== Protein content of Chinese hamster CHO-K1GS cells in exponential growth phase (1 to 470 of 4707) ==

Chinese hamster ovary (CHO) cells are the main host for making recombinant therapeutic proteins. This CHO-K1GS line, which uses the glutamine synthetase selection system but produces no antibody, was grown in shake flasks in chemically defined medium with added glutamine. Cells were harvested 96 hours after seeding, while still dividing exponentially, after a brief cycloheximide treatment to halt translation. Whole-cell lysates were then analysed by label-free mass spectrometry.

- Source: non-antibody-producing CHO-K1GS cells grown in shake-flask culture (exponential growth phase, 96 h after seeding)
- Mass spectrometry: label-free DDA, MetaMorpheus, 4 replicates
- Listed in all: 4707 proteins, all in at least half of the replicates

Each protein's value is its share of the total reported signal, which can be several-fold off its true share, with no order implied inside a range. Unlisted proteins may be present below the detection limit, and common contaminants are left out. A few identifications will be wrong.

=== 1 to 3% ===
symbol,description
HSPA5,Endoplasmic reticulum chaperone BiP
I79_003765,Protein disulfide-isomerase A3

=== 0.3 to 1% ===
gene,description
Ddx5,Probable ATP-dependent RNA helicase DDX5
Flnb,Filamin-B
H671_3g9525,Calreticulin
Hsp90b1,Endoplasmin
I79_003116,Staphylococcal nuclease domain-containing protein
I79_003599,Chondroitin sulfate proteoglycan 4
I79_006206,ADP/ATP translocase
I79_007263,Malate dehydrogenase
I79_009139,"Stress-70 protein, mitochondrial"
I79_009616,Lamin-A/C
I79_010729,Clathrin heavy chain
I79_011006,Small ribosomal subunit protein RACK1
I79_011398,"60 kDa heat shock protein, mitochondrial"
I79_013474,ATP synthase subunit beta
I79_013848,Elongation factor 2
I79_015376,Plectin
I79_020107,Hypoxia up-regulated protein 1
I79_020389,"Spectrin alpha chain, brain"
I79_021027,Filamin-A
I79_021710,Serpin H1
I79_022400,Nucleolin
I79_022682,Annexin
LOC100753142,"10 kDa heat shock protein, mitochondrial"
Lrpprc,Leucine rich pentatricopeptide repeat containing
Pdia4,Protein disulfide-isomerase A4
Ppib,Peptidyl-prolyl cis-trans isomerase
Shmt2,Serine hydroxymethyltransferase
Vim,Vimentin

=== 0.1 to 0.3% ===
gene,description
Acat1,"Acetyl-CoA acetyltransferase, mitochondrial"
Aco2,"Aconitate hydratase, mitochondrial"
Actb,"Actin, cytoplasmic 1"
Aldoa,Fructose-bisphosphate aldolase
Canx,Calnexin
Cat,Catalase
Cavin1,Caveolae associated protein 1
Cct2,T-complex protein 1 subunit beta
Cct3,T-complex protein 1 subunit gamma
Cct5,T-complex protein 1 subunit epsilon
Cct6a,T-complex protein 1 subunit zeta
Cnbp,CCHC-type zinc finger nucleic acid binding protein
Copa,Coatomer subunit alpha
Cse1l,Exportin-2
Ddx17,RNA helicase
Ddx3x,RNA helicase
Dhx30,ATP-dependent RNA helicase DHX30
Eftud2,116 kDa U5 small nuclear ribonucleoprotein component
Eif2s3,protein-synthesizing GTPase
Eif4g1,Eukaryotic translation initiation factor 4 gamma 1
Fasn,Fatty acid synthase
Fkbp10,peptidylprolyl isomerase
Fkbp9,peptidylprolyl isomerase
Ganab,Neutral alpha-glucosidase AB
Gfm1,"Elongation factor G, mitochondrial"
Got2,Aspartate aminotransferase
Gpd2,Glycerol-3-phosphate dehydrogenase
Hadha,enoyl-CoA hydratase
Hdlbp,High density lipoprotein binding protein
Hnrnpc,Heterogeneous nuclear ribonucleoprotein C-like 1-like isoform 5
Hsd17b10,3-hydroxyacyl-CoA dehydrogenase type-2
I79_000212,60S ribosomal protein L13
I79_000778,T-complex protein 1 subunit theta
I79_001396,DNA helicase
I79_001876,Ribosome-binding protein 1
I79_002033,Alpha-2-macroglobulin receptor-associated protein
I79_002244,Nucleoprotein TPR
I79_002399,protein disulfide-isomerase
I79_002575,CAD protein
I79_002702,Large ribosomal subunit protein uL24
I79_002748,Eukaryotic initiation factor 4A-I
I79_003466,Small ribosomal subunit protein uS13
I79_003485,U5 small nuclear ribonucleoprotein 200 kDa helicase
I79_003938,Lamin-L(I)
I79_004057,Alpha-actinin-1
I79_004104,UDP-glucose:glycoprotein glucosyltransferase 1
I79_004260,"Aldehyde dehydrogenase, mitochondrial"
I79_004283,P-type Ca(2+) transporter
I79_004334,Voltage-dependent anion-selective channel protein 1
I79_004352,Heterogeneous nuclear ribonucleoprotein A/B
I79_004411,Heterogeneous nuclear ribonucleoproteins A2/B1
I79_004539,Histone H3
I79_004663,Cytoplasmic dynein 1 heavy chain 1
I79_004665,Heat shock protein HSP 90-alpha
I79_004880,Pyruvate kinase
I79_005851,Glucosidase 2 subunit beta
I79_006060,RNA helicase
I79_006097,Utrophin
I79_006244,Galectin
I79_006363,Heterogeneous nuclear ribonucleoprotein U
I79_006744,Lactase-like protein
I79_006890,"Adenylate kinase 2, mitochondrial"
I79_007174,"Splicing factor, proline-and glutamine-rich"
I79_007391,"ATP synthase subunit alpha, mitochondrial"
I79_007392,"ATP synthase subunit alpha, mitochondrial"
I79_007616,Protein disulfide-isomerase A6
I79_007683,ATP-binding cassette sub-family F member 2
I79_007777,Leucine-rich repeat-containing protein 59
I79_008088,Heat shock protein HSP 90-beta
I79_008220,Far upstream element-binding protein 2
I79_008476,protein disulfide-isomerase
I79_008696,Histone H2B
I79_008982,ADP/ATP translocase
I79_009199,Polypyrimidine tract-binding protein 1
I79_009378,"Pyruvate dehydrogenase E1 component subunit beta, mitochondrial"
I79_009418,Dihydrolipoamide acetyltransferase component of pyruvate dehydrogenase complex
I79_009544,Laminin subunit gamma-1
I79_009786,T-complex protein 1 subunit alpha
I79_009930,Collagen alpha-1(XII) chain
I79_009935,Elongation factor 1-alpha 1
I79_010649,E3 SUMO-protein ligase RanBP2
I79_010658,Prolyl 4-hydroxylase subunit alpha-1
I79_010758,Ras and Rab interactor-like protein
I79_010782,40S ribosomal protein S16
I79_010854,MICOS complex subunit MIC60
I79_010919,"Spectrin beta chain, brain 1"
I79_010920,"Spectrin beta chain, brain 1"
I79_011272,"Cytochrome b-c1 complex subunit 1, mitochondrial"
I79_011865,2-oxoglutarate dehydrogenase complex component E1
I79_011923,Small ribosomal subunit protein uS15
I79_012144,GPI ethanolamine phosphate transferase 3
I79_012828,Histone H4
I79_012931,60S ribosomal protein L23a
I79_012943,Ribosomal protein
I79_013472,"Nascent polypeptide-associated complex subunit alpha, muscle-specific form"
I79_013537,ELAV-like protein
I79_013731,Myb-binding protein 1A
I79_013862,Lamin-B2
I79_015375,Plectin-1
I79_016627,60S ribosomal protein L18
I79_016750,Elongation factor 1-gamma
I79_016857,40S ribosomal protein S4
I79_017443,Cytoskeleton-associated protein 4
I79_017480,L-lactate dehydrogenase
I79_017505,Laminin subunit beta-1
I79_017563,Small ribosomal subunit protein uS10
I79_017595,Splicing factor 3B subunit 2
I79_017672,Solute carrier family 25 member 3
I79_017852,Small ribosomal subunit protein uS4
I79_017912,Nuclear mitotic apparatus protein 1
I79_018721,Elongation factor 1-delta
I79_018809,Heterogeneous nuclear ribonucleoprotein M
I79_019424,RNA-binding protein FUS
I79_019739,Stress-induced-phosphoprotein 1
I79_019955,Polyadenylate-binding protein
I79_020113,40S ribosomal protein S25
I79_020709,Heterogeneous nuclear ribonucleoprotein K
I79_020971,Nucleophosmin
I79_021716,40S ribosomal protein S3
I79_021800,Heat shock cognate 71 kDa protein
I79_022277,Nuclease-sensitive element-binding protein 1
I79_022378,Ras GTPase-activating-like protein IQGAP1
I79_022432,Serine/arginine repetitive matrix protein 2
I79_022646,"Succinate dehydrogenase [ubiquinone] flavoprotein subunit, mitochondrial"
I79_023145,Myosin-9
I79_023340,4F2 cell-surface antigen heavy chain
I79_024805,Reticulocalbin-3
I79_026021,14-3-3 protein epsilon
ICAM1,Intercellular adhesion molecule 1
Ilf3,Interleukin enhancer-binding factor 3
Itgb1,Integrin beta
Lama5,Laminin subunit alpha-5
Lgals1,Galectin
LOC100750822,"Cytochrome b-c1 complex subunit 2, mitochondrial"
LOC100760824,ATP synthase subunit gamma
LOC100773511,Peptidyl-prolyl cis-trans isomerase
LOC100773531,NADH-cytochrome b5 reductase
Lss,Terpene cyclase/mutase family member
Mthfd1l,formate--tetrahydrofolate ligase
Myh10,Myosin heavy chain 10
Ndufs1,"NADH-ubiquinone oxidoreductase 75 kDa subunit, mitochondrial"
Nop2,NOP2 nucleolar protein
Nop56,Nucleolar protein 56
Oxct1,Succinyl-CoA:3-ketoacid-coenzyme A transferase
Pa2g4,Proliferation-associated 2G4
Pcbp1,Poly(rC)-binding protein 1
Phb,Prohibitin
Pitrm1,"Presequence protease, mitochondrial"
Rab14,Ras-related protein Rab-14
Rab7a,Ras-related protein Rab-7a
Rpl10a,Ribosomal protein
Rpl15,Ribosomal protein L15
Rpl3,Large ribosomal subunit protein uL3
Rpl31,Large ribosomal subunit protein eL31
Rpl35,Large ribosomal subunit protein uL29
Rplp2,Large ribosomal subunit protein P2
Rpn1,Dolichyl-diphosphooligosaccharide--protein glycosyltransferase subunit 1
Rps11,Small ribosomal subunit protein uS17
Rps2,Small ribosomal subunit protein uS5
Rps26,40S ribosomal protein S26
Rps3a,Small ribosomal subunit protein eS1
Rps8,40S ribosomal protein S8
Rsl1d1,Ribosomal L1 domain containing 1
Sf3a1,Splicing factor 3 subunit 1
Sf3b1,Splicing factor 3B subunit 1
Sf3b3,Splicing factor 3B subunit 3
Syncrip,Heterogeneous nuclear ribonucleoprotein Q
Tfrc,Transferrin receptor protein 1
Tkt,Transketolase
Trap1,"Heat shock protein 75 kDa, mitochondrial"
Tufm,Elongation factor Tu
Utp20,Small subunit processome component 20-like
Vdac2,Voltage-dependent anion-selective channel protein 2

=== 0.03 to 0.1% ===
gene name,name
Acad9,Acyl-CoA dehydrogenase family member 9
Actr3,Actin-related protein 3
Aifm1,Apoptosis inducing factor mitochondria associated 1
Ak3,"GTP:AMP phosphotransferase AK3, mitochondrial"
Alcam,CD166 antigen
Anxa1,Annexin
Apmap,Adipocyte plasma membrane-associated protein
Arhgdia,Rho GDP-dissociation inhibitor 1
Atic,Bifunctional purine biosynthesis protein ATIC
Atp5pd,"ATP synthase subunit d, mitochondrial"
Bms1,BMS1 ribosome biogenesis factor
Bop1,Ribosome biogenesis protein BOP1
Bst2,Bone marrow stromal antigen 2
Cdk1,Cell division control protein 2-like
Cebpz,CCAAT enhancer binding protein zeta
Cfl1,Cofilin-1
Ctsd,Cathepsin D
Dad1,Dolichyl-diphosphooligosaccharide--protein glycosyltransferase subunit DAD1
Ddb1,DNA damage-binding protein 1
Ddost,Dolichyl-diphosphooligosaccharide--protein glycosyltransferase 48 kDa subunit
Ddx23,RNA helicase
Ddx42,RNA helicase
Ddx6,RNA helicase
Dhodh,"Dihydroorotate dehydrogenase (quinone), mitochondrial"
Dlat,Acetyltransferase component of pyruvate dehydrogenase complex
Ebna1bp2,EBNA1 binding protein 2
Eci2,Enoyl-CoA delta isomerase 2 isoform X1
Eif2s1,Eukaryotic translation initiation factor 2 subunit 1
Eif3i,Eukaryotic translation initiation factor 3 subunit I
EIF3L,Eukaryotic translation initiation factor 3 subunit L
Eloa,Large ribosomal subunit protein uL5
Elp1,Elongator complex protein 1
Epb41l2,Band 4.1-like protein 2
Erp29,Endoplasmic reticulum resident protein 29
Ewsr1,RNA-binding protein EWS
Fh,"Fumarate hydratase, mitochondrial"
Ftsj3,pre-rRNA processing protein FTSJ3
Gnb1,Guanine nucleotide-binding protein G(I)/G(S)/G(T) subunit beta-1
Gtpbp4,Nucleolar GTP-binding protein 1
H671_1g3330,Tubulin beta chain
H671_2g5856,PC4 and SFRS1-interacting protein
H671_8g19416,Serine-threonine kinase receptor-associated protein
H671_8g19533,T-complex protein 1 subunit eta
Hmgcs1,Hydroxymethylglutaryl-CoA synthase
Hmgcs2,Hydroxymethylglutaryl-CoA synthase
Hmox1,Heme oxygenase
Hnrnph2,Heterogeneous nuclear ribonucleoprotein H2
Hnrnpr,Heterogeneous nuclear ribonucleoprotein R
Hp1bp3,Heterochromatin protein 1-binding protein 3
I79_000083,isoleucine--tRNA ligase
I79_000086,proline--tRNA ligase
I79_000350,Succinyl-CoA ligase
I79_000735,Coatomer subunit beta'
I79_000779,T-complex protein 1 subunit theta
I79_000831,Protein SON
I79_000987,60S ribosomal protein L12
I79_001228,Large ribosomal subunit protein uL10
I79_001267,Calcium-binding mitochondrial carrier protein Aralar1
I79_001320,Nuclear pore complex protein Nup153
I79_001345,peptidylprolyl isomerase
I79_001428,Prohibitin-2
I79_001511,Protein KIAA1967-like
I79_002045,GrpE protein homolog
I79_002075,Heat shock protein 105 kDa
I79_002180,Vinculin
I79_002199,Proteasome subunit alpha type-7
I79_002546,"Trifunctional enzyme subunit beta, mitochondrial"
I79_002619,Dolichyl-diphosphooligosaccharide--protein glycosyltransferase subunit 2
I79_002810,"Complement component 1 Q subcomponent-binding protein, mitochondrial"
I79_002954,Peroxiredoxin-1
I79_002999,Nucleolar protein 58
I79_003032,Caprin-1
I79_003123,Calumenin
I79_003169,Reticulocalbin-1
I79_003354,DNA helicase
I79_003356,"Aspartate--tRNA ligase, cytoplasmic"
I79_003416,RRP12-like protein
I79_003570,Isocitrate dehydrogenase
I79_003884,RNA helicase
I79_003894,Drebrin
I79_003928,Sidoreflexin
I79_004125,Heterogeneous nuclear ribonucleoprotein A3
I79_004417,"Cytochrome c, somatic"
I79_004727,Cysteine-rich protein 2
I79_004735,Large ribosomal subunit protein eL30
I79_005005,Proliferating cell nuclear antigen
I79_005087,Regulator of nonsense transcripts 1
I79_005133,procollagen galactosyltransferase
I79_005296,Glypican-1
I79_005333,Glutathione S-transferase LANCL1
I79_005430,Alpha-mannosidase
I79_005451,Annexin
I79_005635,RNA helicase aquarius
I79_005692,Importin subunit beta-1
I79_006016,C-4 methylsterol oxidase
I79_006054,Hexokinase-1
I79_006238,Kinectin
I79_006608,Mesencephalic astrocyte-derived neurotrophic factor
I79_006630,Guanine nucleotide-binding protein G(i) subunit alpha-2
I79_006739,60S ribosomal protein L4
I79_006834,Collagen alpha-1(VI) chain
I79_006860,Sodium/potassium-transporting ATPase subunit alpha
I79_006979,Myoferlin
I79_007312,Nuclear pore complex protein Nup205
I79_007522,cysteine desulfurase
I79_007989,Farnesyl pyrophosphate synthase
I79_008041,Tropomyosin alpha-3 chain
I79_008082,Cell division cycle 5-related protein
I79_008472,Cancer-associated gene 1 protein-like
I79_008693,Histone H1.3
I79_008702,Histone H2A type 1
I79_008802,26S proteasome regulatory subunit 7
I79_009070,RNA helicase
I79_009191,Basigin
I79_009233,40S ribosomal protein S15
I79_009791,Cation-independent mannose-6-phosphate receptor
I79_010472,Nuclear pore complex protein Nup93
I79_010495,Basement membrane-specific heparan sulfate proteoglycan core protein
I79_010564,Microtubule-associated protein 1B
I79_010618,40S ribosomal protein S19
I79_010753,Alpha-actinin-4
I79_010784,Mitochondrial import inner membrane translocase subunit TIM50
I79_011094,Mitochondrial proton/calcium exchanger protein
I79_011286,Microtubule-associated protein
I79_011666,14-3-3 protein beta/alpha
I79_011744,Large ribosomal subunit protein eL27
I79_011887,Glyceraldehyde-3-phosphate dehydrogenase
I79_012005,Mitochondrial import receptor subunit TOM70
I79_012386,rRNA 2'-O-methyltransferase fibrillarin
I79_012486,Phosphoglycerate kinase
I79_012731,BAT2 domain-containing protein 1
I79_012811,Aspartyl/asparaginyl beta-hydroxylase
I79_013090,Myosin-Vb
I79_013165,ATP-binding cassette sub-family F member 1
I79_013226,40S ribosomal protein SA
I79_013268,Cytosol aminopeptidase
I79_013410,Apoptotic chromatin condensation inducer in the nucleus
I79_013489,Citrate synthase
I79_013613,SWI/SNF-related matrix-associated actin-dependent regulator of chromatin subfamily A member 5
I79_013631,40S ribosomal protein S10
I79_013666,Small ribosomal subunit protein uS11
I79_013776,Coatomer subunit beta
I79_013806,Large ribosomal subunit protein eL24
I79_013967,Translocon-associated protein subunit delta
I79_013994,"Splicing factor, arginine/serine-rich 7"
I79_014171,Eukaryotic initiation factor 4A-III
I79_014850,Poly [ADP-ribose] polymerase
I79_014957,Matrin-3
I79_015397,DNA topoisomerase I
I79_015425,FACT complex subunit
I79_015809,3-hydroxy-3-methylglutaryl-coenzyme A reductase
I79_016100,DnaJ homolog subfamily B member 11
I79_016134,Moesin
I79_016148,Eukaryotic translation initiation factor 4 gamma 2
I79_016187,Nuclear migration protein nudC
I79_016646,RuvB-like helicase
I79_016670,60S ribosomal protein L13a
I79_017016,Epoxide hydrolase 1
I79_017043,60S ribosomal protein L27
I79_017225,DNA replication licensing factor MCM3
I79_017600,U4/U6.U5 tri-snRNP-associated protein 1
I79_017634,Mitochondrial import receptor subunit TOM22 homolog
I79_017678,"Lamina-associated polypeptide 2, isoforms alpha/zeta"
I79_017700,Transcription intermediary factor 1-beta
I79_017809,26S proteasome non-ATPase regulatory subunit 2
I79_017917,Nuclear pore complex protein Nup98-Nup96
I79_017931,Probable inactive allantoicase
I79_017993,60S ribosomal protein L7a
I79_018387,RNA-binding protein 14
I79_018572,Ran GTPase-activating protein 1
I79_018788,DNA topoisomerase 2
I79_019110,Tubulin alpha chain
I79_019246,Small ribosomal subunit protein uS13
I79_019291,AP-2 complex subunit alpha
I79_019322,40S ribosomal protein S12
I79_019488,Non-POU domain-containing octamer-binding protein
I79_019605,Mannosyl-oligosaccharide glucosidase
I79_019691,"Cytochrome c oxidase subunit 5A, mitochondrial"
I79_019976,EMILIN-2
I79_019994,"Beta-1,4-galactosyltransferase 1"
I79_020004,Long-chain-fatty-acid--CoA ligase
I79_020037,ER membrane protein complex subunit 1
I79_020184,Ribosomal RNA processing protein 1-like B
I79_020377,60S ribosomal protein L29
I79_020676,phosphopyruvate hydratase
I79_020822,Protein RRP5-like
I79_021114,Pre-mRNA-processing factor 6
I79_021421,RING finger protein 207
I79_021569,RNA helicase
I79_021945,Pre-mRNA-processing factor 19
I79_022054,Far upstream element-binding protein 3
I79_022116,Heterogeneous nuclear ribonucleoprotein A3
I79_022275,procollagen-proline 3-dioxygenase
I79_022285,"Succinate dehydrogenase [ubiquinone] iron-sulfur subunit, mitochondrial"
I79_022299,14-3-3 protein theta
I79_022367,Nucleobindin-2
I79_022396,Thyroid receptor-interacting protein 11
I79_022666,Antigen KI-67
I79_022974,Heat shock cognate 71 kDa protein
I79_023004,Arsenite-resistance protein 2
I79_023113,Apoptosis inhibitor 5
I79_023163,Large ribosomal subunit protein eL34
I79_023445,"6-phosphogluconate dehydrogenase, decarboxylating"
I79_023494,Heterogeneous nuclear ribonucleoprotein U-like protein 2
I79_023615,"Procollagen-lysine,2-oxoglutarate 5-dioxygenase 1"
I79_025821,Pre-mRNA-processing-splicing factor 8
Iars1,isoleucine--tRNA ligase
Idh3b,Isocitrate dehydrogenase
IMPDH2,Inosine-5'-monophosphate dehydrogenase 2
Ivd,"Isovaleryl-CoA dehydrogenase, mitochondrial"
Kars1,Lysine--tRNA ligase
Khdrbs1,"KH RNA binding domain containing, signal transduction associated 1"
Lbr,Delta(14)-sterol reductase LBR
LDLR,Low-density lipoprotein receptor
Lman2,"Lectin, mannose binding 2"
LOC100752071,40S ribosomal protein S29
LOC100752547,Histone H1.0
LOC100768321,"Cytochrome c oxidase subunit 5B, mitochondrial"
LOC100769775,Large ribosomal subunit protein uL22
LOC100772005,ATPase family AAA domain-containing protein 3
LOC100773835,Myosin regulatory light chain 12B
LOC113833490,Large ribosomal subunit protein uL6
LONP1,"Lon protease homolog, mitochondrial"
Lyar,Cell growth-regulating nucleolar protein
Mcm2,DNA replication licensing factor MCM2
Mcm4,DNA replication licensing factor MCM4
Mdh1,Malate dehydrogenase
Mthfd1,"C-1-tetrahydrofolate synthase, cytoplasmic"
Mthfd2,methenyltetrahydrofolate cyclohydrolase
Myo18a,Myosin-XVIIIa
Nat10,RNA cytidine acetyltransferase
Ndufv1,"NADH dehydrogenase [ubiquinone] flavoprotein 1, mitochondrial"
Ndufv3,"NADH dehydrogenase [ubiquinone] flavoprotein 3, mitochondrial"
Nifk,MKI67 FHA domain-interacting nucleolar phosphoprotein
Nsfl1c,NSFL1 cofactor p47
Nup107,Nuclear pore complex protein
Nup35,Nucleoporin NUP53
Opa1,"Dynamin-like 120 kDa protein, mitochondrial"
Pck2,phosphoenolpyruvate carboxykinase (GTP)
Pcyox1,Prenylcysteine oxidase 1
Pdha1,Pyruvate dehydrogenase E1 component subunit alpha
Phgdh,D-3-phosphoglycerate dehydrogenase
Prdx5,Peroxiredoxin-5
Prmt1,type I protein arginine methyltransferase
Pxdn,Peroxidasin
Rab18,Ras-related protein Rab-18
Rab1b,small monomeric GTPase
Raly,RALY heterogeneous nuclear ribonucleoprotein
Rbm39,RNA-binding protein 39
Rpl27a,Large ribosomal subunit protein uL15
Rpl8,Large ribosomal subunit protein uL2
Rps15a,Small ribosomal subunit protein uS8
Rps28,Small ribosomal subunit protein eS28
RTCB,RNA-splicing ligase RtcB homolog
Ruvbl1,RuvB-like helicase
Scp2,Sterol carrier protein 2
Septin2,Septin-2
Smarca4,Putative global transcription activator SNF2L4
Smc1a,Structural maintenance of chromosomes protein
Snrnp70,U1 small nuclear ribonucleoprotein 70 kDa
Srsf1,Serine/arginine-rich splicing factor 1
Sun2,Protein unc-84-like B
Tagln2,Transgelin
Tmem43,Transmembrane protein 43
Uba1,Ubiquitin-like modifier-activating enzyme 1
Usp39,ubiquitinyl hydrolase 1
Vwa8,von Willebrand factor A domain containing 8

ER-resident folding factors stand out at the top: the chaperone BiP (HSPA5) ranks first, with protein disulfide-isomerases A3 and A4, endoplasmin, calreticulin and the collagen chaperone Serpin H1 also among the most abundant. Mitochondrial chaperonins (HSP60, HSP10), ATP synthase subunits and many ribosomal proteins are also prominent, consistent with actively growing cells. Cytoskeletal and scaffolding proteins such as vimentin, plectin, filamins and lamin-A/C are also near the top.